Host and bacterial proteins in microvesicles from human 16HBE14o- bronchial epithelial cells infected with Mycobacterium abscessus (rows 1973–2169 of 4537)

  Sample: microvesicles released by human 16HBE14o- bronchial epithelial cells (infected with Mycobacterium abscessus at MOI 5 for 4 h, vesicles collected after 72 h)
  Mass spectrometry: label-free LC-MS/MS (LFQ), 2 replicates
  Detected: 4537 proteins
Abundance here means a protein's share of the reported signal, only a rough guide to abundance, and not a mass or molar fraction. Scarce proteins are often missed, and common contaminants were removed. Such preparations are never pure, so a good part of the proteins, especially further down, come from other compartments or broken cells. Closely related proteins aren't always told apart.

1973. COPS2 – COP9 signalosome complex subunit 2 from Homo sapiens  71 ppm, annotated in: cytoplasm and nucleus
1974. MAB_3364 – Methyltransferase type 11 domain-containing protein from Mycobacteroides abscessus  71 ppm
1975. MAB_3420c – Short-chain dehydrogenase/reductase from Mycobacteroides abscessus  71 ppm
1976. DYNC1LI2 – Cytoplasmic dynein 1 light intermediate chain 2 from Homo sapiens  71 ppm, annotated in: cytoplasm and cytoskeleton
1977. PRPF8 – Pre-mRNA-processing-splicing factor 8 from Homo sapiens  71 ppm, annotated in: nucleus
1978. MAB_3002c – DUF3710 domain-containing protein from Mycobacteroides abscessus  71 ppm
1979. DEK – Protein DEK from Homo sapiens  71 ppm, annotated in: nucleus
1980. IARS2 – Isoleucine--tRNA ligase, mitochondrial from Homo sapiens  71 ppm, annotated in: mitochondrion
1981. LSM12 – Protein LSM12 from Homo sapiens  71 ppm, annotated in: cytoplasm
1982. MAB_2121c – Thioesterase TesA from Mycobacteroides abscessus  71 ppm
1983. RCN1 – Reticulocalbin-1 from Homo sapiens  71 ppm, annotated in: endoplasmic reticulum
1984. MAB_0250 – Hypothetical GMC-type oxidoreductase from Mycobacteroides abscessus  71 ppm
1985. MAB_1919 – AB hydrolase-1 domain-containing protein from Mycobacteroides abscessus  71 ppm
1986. SQSTM1 – Sequestosome-1 from Homo sapiens  71 ppm, annotated in: cytoplasmic vesicle and autophagosome
1987. STX4 – Syntaxin-4 from Homo sapiens  71 ppm, annotated in: cell membrane and cell projection
1988. DYNLT1 – Dynein light chain Tctex-type 1 from Homo sapiens  71 ppm, annotated in: Golgi and cytoplasm
1989. GRPEL1 – GrpE protein homolog 1, mitochondrial from Homo sapiens  71 ppm, annotated in: mitochondrion
1990. MAB_3181 – Probable lipoprotein LppI from Mycobacteroides abscessus  71 ppm
1991. folE – GTP cyclohydrolase 1 from Mycobacteroides abscessus  71 ppm
1992. GSK3B – Glycogen synthase kinase-3 beta from Homo sapiens  71 ppm, annotated in: cytoplasm and nucleus
1993. leuD – 3-isopropylmalate dehydratase small subunit from Mycobacteroides abscessus  71 ppm
1994. PDXDC1 – Pyridoxal-dependent decarboxylase domain-containing protein 1 from Homo sapiens  71 ppm
1995. MAB_3122 – Acyl-CoA dehydrogenase from Mycobacteroides abscessus  71 ppm
1996. UCHL3 – Ubiquitin carboxyl-terminal hydrolase isozyme L3 from Homo sapiens  70 ppm, annotated in: cytoplasm
1997. MAB_2737c – Probable enoyl-CoA hydratase/isomerase from Mycobacteroides abscessus  70 ppm
1998. STATH – Statherin from Homo sapiens  70 ppm, annotated in: secreted
1999. NSUN2 – RNA cytosine C(5)-methyltransferase NSUN2 from Homo sapiens  70 ppm, annotated in: nucleus and nucleolus
2000. MAB_1718 – Peptidase U62, modulator of DNA gyrase from Mycobacteroides abscessus  70 ppm
2001. NANS – N-acetylneuraminate-9-phosphate synthase from Homo sapiens  70 ppm
2002. DYNLRB1 – Dynein light chain roadblock-type 1 from Homo sapiens  70 ppm, annotated in: cytoplasm and cytoskeleton
2003. SRRT – Serrate RNA effector molecule homolog from Homo sapiens  70 ppm, annotated in: nucleus and nucleoplasm
2004. MAB_2252 – Glyoxalase-like domain from Mycobacteroides abscessus  70 ppm
2005. MAB_3261c – Probable lipoprotein LpqH from Mycobacteroides abscessus  70 ppm
2006. SGPL1 – Sphingosine-1-phosphate lyase 1 from Homo sapiens  70 ppm, annotated in: endoplasmic reticulum
2007. IFIH1 – Interferon-induced helicase C domain-containing protein 1 from Homo sapiens  70 ppm, annotated in: cytoplasm and nucleus
2008. SNX6 – Sorting nexin-6 from Homo sapiens  70 ppm, annotated in: early endosome and early endosome membrane
2009. TACO1 – Translational activator of cytochrome c oxidase 1 from Homo sapiens  70 ppm, annotated in: mitochondrion
2010. NDUFB10 – NADH dehydrogenase [ubiquinone] 1 beta subcomplex subunit 10 from Homo sapiens  70 ppm, annotated in: mitochondrion
2011. AFDN – Afadin from Homo sapiens  70 ppm, annotated in: cell junction and adherens junction
2012. AKR7A2 – Aflatoxin B1 aldehyde reductase member 2 from Homo sapiens  70 ppm, annotated in: mitochondrion and Golgi
2013. ARHGEF1 – Rho guanine nucleotide exchange factor 1 from Homo sapiens  70 ppm, annotated in: cytoplasm and membrane
2014. KPNA3 – Importin subunit alpha-4 from Homo sapiens  70 ppm, annotated in: cytoplasm and nucleus
2015. ZNF207 – BUB3-interacting and GLEBS motif-containing protein ZNF207 from Homo sapiens  70 ppm, annotated in: nucleus and chromosome
2016. MAB_0032 – Glutamine amidotransferase of anthranilate synthase component II (PabA) from Mycobacteroides abscessus  70 ppm
2017. PBDC1 – Protein PBDC1 from Homo sapiens  70 ppm
2018. RPA1 – Replication protein A 70 kDa DNA-binding subunit from Homo sapiens  70 ppm, annotated in: nucleus and pml body
2019. MAB_1419c – Phosphoglycerate/bisphosphoglycerate mutase from Mycobacteroides abscessus  69 ppm
2020. ahpD – Alkyl hydroperoxide reductase AhpD from Mycobacteroides abscessus  69 ppm
2021. MAB_2248 – Probable peptide synthetase MbtE from Mycobacteroides abscessus  69 ppm
2022. SDHB – Succinate dehydrogenase [ubiquinone] iron-sulfur subunit, mitochondrial from Homo sapiens  69 ppm, annotated in: mitochondrion
2023. ECI1 – Enoyl-CoA delta isomerase 1, mitochondrial from Homo sapiens  69 ppm, annotated in: mitochondrion
2024. SUCLA2 – Succinate--CoA ligase [ADP-forming] subunit beta, mitochondrial from Homo sapiens  69 ppm, annotated in: mitochondrion
2025. polA – DNA polymerase I from Mycobacteroides abscessus  69 ppm
2026. HARS1 – Histidine--tRNA ligase, cytoplasmic from Homo sapiens  69 ppm, annotated in: cytoplasm
2027. MAB_0328 – Acyl-CoA dehydrogenase from Mycobacteroides abscessus  69 ppm
2028. MAB_4340c – Long-chain-fatty-acid--CoA ligase FadD13 from Mycobacteroides abscessus  69 ppm
2029. NAPA – Alpha-soluble NSF attachment protein from Homo sapiens  69 ppm, annotated in: cell membrane
2030. MAB_1466c – Possible lipoprotein peptidase LpqM from Mycobacteroides abscessus  69 ppm
2031. MAB_4158 – Probable acyl-CoA dehydrogenase FadE from Mycobacteroides abscessus  69 ppm
2032. UQCRQ – Cytochrome b-c1 complex subunit 8 from Homo sapiens  69 ppm, annotated in: mitochondrion
2033. TCEA1 – Transcription elongation factor A protein 1 from Homo sapiens  69 ppm, annotated in: nucleus
2034. MAB_0267 – tRNA adenosine deaminase from Mycobacteroides abscessus  69 ppm
2035. KPNA4 – Importin subunit alpha-3 from Homo sapiens  69 ppm, annotated in: cytoplasm and nucleus
2036. MAB_0037c – Serine/threonine protein phosphatase PstP from Mycobacteroides abscessus  69 ppm
2037. PVR – Poliovirus receptor from Homo sapiens  69 ppm, annotated in: cell membrane and secreted
2038. ARFGAP1 – ADP-ribosylation factor GTPase-activating protein 1 from Homo sapiens  69 ppm, annotated in: cytoplasm and Golgi
2039. MAB_2559c – Peptidyl-prolyl cis-trans isomerase from Mycobacteroides abscessus  69 ppm
2040. MAB_3205c – FAD-binding FR-type domain-containing protein from Mycobacteroides abscessus  69 ppm
2041. MAB_4547 – Probable aldehyde dehydrogenase from Mycobacteroides abscessus  69 ppm
2042. UBQLN2 – Ubiquilin-2 from Homo sapiens  69 ppm, annotated in: cytoplasm and nucleus
2043. GALNT3 – Polypeptide N-acetylgalactosaminyltransferase 3 from Homo sapiens  69 ppm, annotated in: Golgi
2044. MAB_4306 – Transglutaminase-like protein from Mycobacteroides abscessus  69 ppm
2045. MAB_2230c – Hypothetical PPE family protein from Mycobacteroides abscessus  68 ppm
2046. CDH3 – Cadherin-3 from Homo sapiens  68 ppm, annotated in: cell membrane
2047. MAB_0584 – Flavin-dependent monooxygenase, oxygenase subunit HsaA from Mycobacteroides abscessus  68 ppm
2048. LRRFIP1 – Leucine-rich repeat flightless-interacting protein 1 from Homo sapiens  68 ppm, annotated in: nucleus and cytoplasm
2049. MAB_0149c – PE domain-containing protein from Mycobacteroides abscessus  68 ppm
2050. SEC31A – Protein transport protein Sec31A from Homo sapiens  68 ppm, annotated in: cytoplasm and cytoplasmic vesicle
2051. COPZ1 – Coatomer subunit zeta-1 from Homo sapiens  68 ppm, annotated in: cytoplasm and Golgi
2052. SLC26A2 – Sulfate transporter from Homo sapiens  68 ppm, annotated in: cell membrane and apical cell membrane
2053. NAGK – N-acetyl-D-glucosamine kinase from Homo sapiens  68 ppm
2054. MAB_2867 – Zinc metallopeptidase from Mycobacteroides abscessus  68 ppm
2055. MAB_3077c – Secreted protein from Mycobacteroides abscessus  68 ppm
2056. MAB_3687 – Probable o-acetylhomoserine sulfhydrylase MetC (Homocysteine synthase) from Mycobacteroides abscessus  68 ppm
2057. DPM3 – Dolichol-phosphate mannosyltransferase subunit 3 from Homo sapiens  68 ppm, annotated in: endoplasmic reticulum
2058. MAB_1087 – Molybdopterin molybdenumtransferase from Mycobacteroides abscessus  68 ppm
2059. LAMTOR5 – Ragulator complex protein LAMTOR5 from Homo sapiens  68 ppm, annotated in: lysosome and cytoplasm
2060. MAB_0608 – Probable short-chain dehydrogenase/reductase from Mycobacteroides abscessus  68 ppm
2061. BCAT1 – Branched-chain-amino-acid aminotransferase, cytosolic from Homo sapiens  68 ppm, annotated in: cytoplasm
2062. HSDL2 – Hydroxysteroid dehydrogenase-like protein 2 from Homo sapiens  68 ppm, annotated in: peroxisome and mitochondrion
2063. TAP1 – Antigen peptide transporter 1 from Homo sapiens  68 ppm, annotated in: endoplasmic reticulum
2064. RPRD1B – Regulation of nuclear pre-mRNA domain-containing protein 1B from Homo sapiens  68 ppm, annotated in: nucleus
2065. pyrH – Uridylate kinase from Mycobacteroides abscessus  68 ppm
2066. MAB_4607c – Putative S-adenosyl-L-methionine-dependent methyltransferase MAB_4607c from Mycobacteroides abscessus  68 ppm
2067. DNAJC5 – DnaJ homolog subfamily C member 5 from Homo sapiens  68 ppm, annotated in: cytoplasm and cytosol
2068. MAB_0622c – 3-oxosteroid 1-dehydrogenase from Mycobacteroides abscessus  68 ppm
2069. FARSA – Phenylalanine--tRNA ligase alpha subunit from Homo sapiens  68 ppm, annotated in: cytoplasm
2070. MAB_2401 – DUF881 domain-containing protein from Mycobacteroides abscessus  68 ppm
2071. MAB_4458c – beta-N-acetylhexosaminidase from Mycobacteroides abscessus  68 ppm
2072. LIG1 – DNA ligase 1 from Homo sapiens  67 ppm, annotated in: nucleus
2073. MYH10 – Myosin-10 from Homo sapiens  67 ppm, annotated in: cell projection and lamellipodium
2074. MAB_2729c – Uncharacterized protein from Mycobacteroides abscessus  67 ppm
2075. MSH2 – DNA mismatch repair protein Msh2 from Homo sapiens  67 ppm, annotated in: nucleus and chromosome
2076. ndk – Nucleoside diphosphate kinase from Mycobacteroides abscessus  67 ppm, annotated in: cytoplasm
2077. MAB_2365 – Hypothetical MutT/nudix family protein from Mycobacteroides abscessus  67 ppm
2078. MAB_1328 – Aminotransferase from Mycobacteroides abscessus  67 ppm
2079. hisS – Histidine--tRNA ligase from Mycobacteroides abscessus  67 ppm
2080. MAB_0539 – Conserved hypothetical transmembrane protein from Mycobacteroides abscessus  67 ppm
2081. MAB_0935c – Fatty-acid--CoA ligase FadD from Mycobacteroides abscessus  67 ppm
2082. PTCD1 – Pentatricopeptide repeat-containing protein 1, mitochondrial from Homo sapiens  67 ppm, annotated in: mitochondrion
2083. UBQLN1 – Ubiquilin-1 from Homo sapiens  67 ppm, annotated in: cytoplasm and nucleus
2084. MAB_0133 – Probable phosphoglycerate mutase from Mycobacteroides abscessus  67 ppm
2085. RAB18 – Ras-related protein Rab-18 from Homo sapiens  67 ppm, annotated in: endoplasmic reticulum and Golgi
2086. IGF2BP2 – Insulin-like growth factor 2 mRNA-binding protein 2 from Homo sapiens  67 ppm, annotated in: nucleus and cytoplasm
2087. MAB_0222c – DNA-binding protein from Mycobacteroides abscessus  67 ppm
2088. MAB_3740c – Glutamate decarboxylase from Mycobacteroides abscessus  67 ppm
2089. MAB_4596c – Mce family protein from Mycobacteroides abscessus  67 ppm
2090. NUMA1 – Nuclear mitotic apparatus protein 1 from Homo sapiens  67 ppm, annotated in: nucleus and nucleoplasm
2091. dcd – dCTP deaminase, dUMP-forming from Mycobacteroides abscessus  67 ppm
2092. MAB_4245c – Phosphoribosylglycinamide formyltransferase 2 from Mycobacteroides abscessus  67 ppm
2093. ku – Non-homologous end joining protein Ku from Mycobacteroides abscessus  66 ppm
2094. MAB_2294c – Probable monooxygenase from Mycobacteroides abscessus  66 ppm
2095. ACADM – Medium-chain specific acyl-CoA dehydrogenase, mitochondrial from Homo sapiens  66 ppm, annotated in: mitochondrion
2096. MAB_4699c – Sulfotransferase family protein from Mycobacteroides abscessus  66 ppm
2097. purC – Phosphoribosylaminoimidazole-succinocarboxamide synthase from Mycobacteroides abscessus  66 ppm
2098. MAB_3390 – Probable FeIII-dicitrate-binding periplasmic lipoprotein from Mycobacteroides abscessus  66 ppm
2099. bioB – Biotin synthase from Mycobacteroides abscessus  66 ppm
2100. PPP6R3 – Serine/threonine-protein phosphatase 6 regulatory subunit 3 from Homo sapiens  66 ppm, annotated in: cytoplasm and nucleus
2101. NDUFAF2 – NADH dehydrogenase [ubiquinone] 1 alpha subcomplex assembly factor 2 from Homo sapiens  66 ppm, detected in 1 of 2, annotated in: mitochondrion
2102. PDCD10 – Programmed cell death protein 10 from Homo sapiens  66 ppm, annotated in: cytoplasm and Golgi
2103. PGM1 – Phosphoglucomutase-1 from Homo sapiens  66 ppm, annotated in: cytoplasm
2104. NSFL1C – NSFL1 cofactor p47 from Homo sapiens  66 ppm, annotated in: nucleus and Golgi
2105. ABRACL – Costars family protein ABRACL from Homo sapiens  66 ppm
2106. CD276 – CD276 antigen from Homo sapiens  66 ppm, annotated in: membrane
2107. MAB_3530c – Ferritin-like domain-containing protein from Mycobacteroides abscessus  66 ppm
2108. RFC3 – Replication factor C subunit 3 from Homo sapiens  66 ppm, annotated in: nucleus
2109. DNAJC3 – DnaJ homolog subfamily C member 3 from Homo sapiens  66 ppm, annotated in: endoplasmic reticulum
2110. ACOT9 – Acyl-coenzyme A thioesterase 9, mitochondrial from Homo sapiens  66 ppm, annotated in: mitochondrion
2111. MAB_3781 – Uncharacterized protein from Mycobacteroides abscessus  66 ppm
2112. RPA2 – Replication protein A 32 kDa subunit from Homo sapiens  66 ppm, annotated in: nucleus and pml body
2113. ATP5ME – ATP synthase F(0) complex subunit e, mitochondrial from Homo sapiens  66 ppm, detected in 1 of 2, annotated in: mitochondrion
2114. ZNRD2 – Protein ZNRD2 from Homo sapiens  66 ppm, annotated in: cytoplasm
2115. TMEM43 – Transmembrane protein 43 from Homo sapiens  66 ppm, annotated in: endoplasmic reticulum and nucleus
2116. SLC39A7 – Zinc transporter SLC39A7 from Homo sapiens  66 ppm, annotated in: endoplasmic reticulum and Golgi
2117. MTDH – Protein LYRIC from Homo sapiens  66 ppm, annotated in: endoplasmic reticulum and nucleus
2118. HUWE1 – E3 ubiquitin-protein ligase HUWE1 from Homo sapiens  65 ppm, annotated in: cytoplasm and nucleus
2119. COPS8 – COP9 signalosome complex subunit 8 from Homo sapiens  65 ppm, annotated in: cytoplasm and nucleus
2120. deaD – ATP-dependent RNA helicase DeaD from Mycobacteroides abscessus  65 ppm
2121. MAB_3270c – Probable lipase/esterase LipN from Mycobacteroides abscessus  65 ppm
2122. MAB_4622c – 5,10-methylenetetrahydrofolate reductase from Mycobacteroides abscessus  65 ppm
2123. MAB_2979 – peptide-methionine (R)-S-oxide reductase from Mycobacteroides abscessus  65 ppm
2124. GSTO1 – Glutathione S-transferase omega-1 from Homo sapiens  65 ppm, annotated in: cytoplasm and cytosol
2125. NOP58 – Nucleolar protein 58 from Homo sapiens  65 ppm, annotated in: nucleus and nucleolus
2126. PRPSAP2 – Phosphoribosyl pyrophosphate synthase-associated protein 2 from Homo sapiens  65 ppm
2127. pheS – Phenylalanine--tRNA ligase alpha subunit from Mycobacteroides abscessus  65 ppm
2128. MAB_0266c – Probable prephenate dehydrogenase TyrA from Mycobacteroides abscessus  65 ppm
2129. PXN – Paxillin from Homo sapiens  65 ppm, annotated in: cytoplasm and cytoskeleton
2130. MAB_1719 – Metalloprotease TldD/E C-terminal domain-containing protein from Mycobacteroides abscessus  65 ppm
2131. NIT2 – Omega-amidase NIT2 from Homo sapiens  65 ppm, annotated in: cytoplasm
2132. HDAC2 – Histone deacetylase 2 from Homo sapiens  65 ppm, annotated in: nucleus and cytoplasm
2133. MAB_4264c – Secreted protein from Mycobacteroides abscessus  65 ppm
2134. MAB_1009c – MCE family protein from Mycobacteroides abscessus  65 ppm
2135. PPP3CA – Protein phosphatase 3 catalytic subunit alpha from Homo sapiens  65 ppm, annotated in: cytoplasm and cell membrane
2136. COASY – Bifunctional coenzyme A synthase from Homo sapiens  65 ppm, annotated in: cytoplasm and mitochondrion
2137. MAB_3142c – Transmembrane efflux protein from Mycobacteroides abscessus  65 ppm
2138. ADSS2 – Adenylosuccinate synthetase isozyme 2 from Homo sapiens  65 ppm, annotated in: cytoplasm and mitochondrion
2139. UNC45A – Protein unc-45 homolog A from Homo sapiens  65 ppm, annotated in: cytoplasm and perinuclear region
2140. PLAA – Phospholipase A-2-activating protein from Homo sapiens  64 ppm, annotated in: nucleus and cytoplasm
2141. EHD4 – EH domain-containing protein 4 from Homo sapiens  64 ppm, annotated in: early endosome membrane and recycling endosome membrane
2142. GALE – UDP-glucose 4-epimerase from Homo sapiens  64 ppm
2143. PLGRKT – Plasminogen receptor (KT) from Homo sapiens  64 ppm, annotated in: cell membrane
2144. MAB_4536 – Probable zinc metalloprotease from Mycobacteroides abscessus  64 ppm
2145. MAB_0992 – arsenate reductase (glutathione/glutaredoxin) from Mycobacteroides abscessus  64 ppm
2146. BTF3L4 – Transcription factor BTF3 homolog 4 from Homo sapiens  64 ppm
2147. PGM3 – Phosphoacetylglucosamine mutase from Homo sapiens  64 ppm
2148. MAB_0414 – Possible hydrolase (Beta-lactamase-like) from Mycobacteroides abscessus  64 ppm
2149. MAB_3647c – Probable transcriptional regulatory protein from Mycobacteroides abscessus  64 ppm
2150. MAB_0751c – Phosphate-specific transport system accessory protein PhoU from Mycobacteroides abscessus  64 ppm
2151. PHF5A – PHD finger-like domain-containing protein 5A from Homo sapiens  64 ppm, annotated in: nucleus
2152. ruvA – Holliday junction branch migration complex subunit RuvA from Mycobacteroides abscessus  63 ppm, annotated in: cytoplasm
2153. LGALS3 – Galectin-3 from Homo sapiens  63 ppm, annotated in: cytoplasm and nucleus
2154. PSPC1 – Paraspeckle component 1 from Homo sapiens  63 ppm, annotated in: nucleus and nucleolus
2155. SEC24C – Protein transport protein Sec24C from Homo sapiens  63 ppm, annotated in: cytoplasmic vesicle and copii-coated vesicle membrane
2156. DDAH1 – N(G),N(G)-dimethylarginine dimethylaminohydrolase 1 from Homo sapiens  63 ppm
2157. HK1 – Hexokinase-1 from Homo sapiens  63 ppm, annotated in: mitochondrion and cytoplasm
2158. cysS – Cysteine--tRNA ligase from Mycobacteroides abscessus  63 ppm
2159. proA – Gamma-glutamyl phosphate reductase from Mycobacteroides abscessus  63 ppm
2160. MAB_4104 – Glycosyltransferase GtfB from Mycobacteroides abscessus  63 ppm
2161. MAB_3656c – Probable dihydrolipoamide dehydrogenase LpdA from Mycobacteroides abscessus  63 ppm
2162. DNM1L – Dynamin-1-like protein from Homo sapiens  63 ppm, annotated in: cytoplasm and cytosol
2163. ARFGEF2 – Brefeldin A-inhibited guanine nucleotide-exchange protein 2 from Homo sapiens  63 ppm, annotated in: cytoplasm and membrane
2164. SEPTIN8 – Septin-8 from Homo sapiens  63 ppm, annotated in: cytoplasm and cytoskeleton
2165. MAB_3507 – ABC transporter, ATP-binding protein from Mycobacteroides abscessus  63 ppm
2166. HEXB – Beta-hexosaminidase subunit beta from Homo sapiens  63 ppm, annotated in: lysosome and cytoplasmic vesicle
2167. PRPF3 – U4/U6 small nuclear ribonucleoprotein Prp3 from Homo sapiens  63 ppm, annotated in: nucleus
2168. SF3A3 – Splicing factor 3A subunit 3 from Homo sapiens  63 ppm, annotated in: nucleus
2169. MAB_3403c – DUF3349 domain-containing protein from Mycobacteroides abscessus  63 ppm